Triosephosphate isomerase (TPI1) in Saccharomyces cerevisiae

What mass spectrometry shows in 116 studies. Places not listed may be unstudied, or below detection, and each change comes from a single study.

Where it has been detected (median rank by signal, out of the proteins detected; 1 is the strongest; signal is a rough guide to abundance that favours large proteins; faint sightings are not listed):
* cultured cells	#22 of 2800 (95 studies, middle half 13 to 50)
* colonies	#39 of 2500 (1 study)
* yeast bread (Triticum aestivum with Saccharomyces cerevisiae)	#86 of 1400 (1 study)
* meiotic cells	#520 of 2600 (1 study)

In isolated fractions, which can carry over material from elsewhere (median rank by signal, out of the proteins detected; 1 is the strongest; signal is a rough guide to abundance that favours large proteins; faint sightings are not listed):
* cultured cells, cytosol	#17 of 2600 (1 study)
* cultured cells, soluble fraction	#22 of 2200 (4 studies, 14 to 31)
* cultured cells, monosome fraction F1	#45 of 1000 (1 study)
* cultured cells, polysome fraction F2 (disomes)	#46 of 920 (1 study)
* cultured cells, 6,000 g pellet	#100 of 4000 (1 study)
* cultured cells, 3,000 g pellet	#100 of 3900 (1 study)
* cultured cells, 12,000 g pellet	#100 of 3600 (1 study)
* cultured cells, insoluble fraction	#96 of 3000 (2 studies, 83 to 110)
* cultured cells, vacuoles	#74 of 1600 (4 studies, 23 to 170)
* cultured cells, polysome fraction F3	#58 of 840 (1 study)
* cultured cells, 1,000 g pellet	#130 of 3900 (1 study)
* cultured cells, 24,000 g pellet	#130 of 3400 (1 study)
* cultured cells, polysome fraction F4	#67 of 810 (1 study)
* cultured cells, heavy polysome fraction F5	#63 of 680 (1 study)
* cultured cells, nucleus	#200 of 3400 (2 studies, 160 to 230)
* cultured cells, 78,000 g pellet	#260 of 2800 (1 study)
* cultured cells, mitochondria	#280 of 2900 (4 studies, 82 to 830)
* cultured cells, chromatin	#470 of 4600 (1 study)
* cultured cells, vacuolar membrane	#470 of 2600 (1 study)
* cultured cells, ribosomes	#500 of 1900 (1 study)

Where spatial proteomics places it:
* cytosol	yeast cells

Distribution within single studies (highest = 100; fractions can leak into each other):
* fractions of cultured cells: whole 100, ER membranes, Rtn1 immunoisolation 13, crude membranes 9, carbonate-washed membranes 7
* fractions of cultured cells: 50 kDa filter retentate 100, 30 kDa filter retentate 78, 100 kDa filter retentate 49
* fractions of cultured cells: cytosol 100, 3,000 g pellet 30, 1,000 g pellet 24, 6,000 g pellet 24, down to 78,000 g pellet 6

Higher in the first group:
* 42 °C for 60 min vs 25 °C, Hsf1-depleted Msn2/4-deleted cells [Saccharomyces cerevisiae cells]: 1.7-fold (n=3)
* 37 °C for 60 min vs 25 °C, Hsf1-depleted Msn2/4-deleted cells [Saccharomyces cerevisiae cells]: 1.5-fold (n=3)
* Hsf1 depletion with Msn2/Msn4 deletion vs wild type, at 37 °C for 60 min [Saccharomyces cerevisiae cells]: 1.7-fold (n=3)
* desiccated and rehydrated soluble fraction vs total lysate [clarified lysate of Saccharomyces cerevisiae BY4742 cells from log-phase culture]: 1.9-fold (n=3)
* prior heat shock vs no heat shock, 20 h glucose starvation [haploid Saccharomyces cerevisiae cells grown in SCD medium]: 1.6-fold (n=4)
* 37 °C vs 23 °C in wild type [mitochondria isolated from Saccharomyces cerevisiae YPH499 cells]: 1.8-fold (n=4)

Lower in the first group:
* 0.45 mM H2O2 (15 min) vs untreated, monosome fraction [sucrose gradient fractions of formaldehyde-crosslinked cytoplasmic extracts from Saccharomyces cerevisiae BY4741 cells]: 1.6-fold (n=4)
* ethanol vs glucose as carbon source, wild type [Saccharomyces cerevisiae cells]: 1.8-fold (n=4)

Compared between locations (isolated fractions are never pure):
* pellet vs supernatant fraction, unstressed [high-speed sedimentation fractions of cross-linked lysate of Saccharomyces cerevisiae cells expressing Myc-tagged Tpk3]: 87-fold lower (n=3)
* Elo3-isolated ER membranes vs whole cell lysate [Saccharomyces cerevisiae cells expressing Elo3 bait grown in SCD complete medium]: 25-fold lower (n=3)
* Rtn1-isolated ER membranes vs whole cell lysate [Saccharomyces cerevisiae cells expressing Rtn1 bait grown in SCD complete medium]: 20-fold lower (n=3)

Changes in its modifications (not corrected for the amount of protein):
* S100 phosphorylation (P00942): 8 days of starvation vs exponential growth, both untreated [Saccharomyces cerevisiae cells grown in SD medium]: 16-fold higher (n=3)
* S211 phosphorylation (P00942): heat shock vs exponential growth, both untreated [Saccharomyces cerevisiae cells grown in SD medium]: quantified only in exponential untreated (n=3)
* S215 phosphorylation (P00942): starvation vs exponential growth [Saccharomyces cerevisiae BY4741 cells]: 5.4-fold higher (n=2)
* S79 phosphorylation (P00942): starvation vs exponential growth [Saccharomyces cerevisiae BY4741 cells]: 2.2-fold lower (n=2)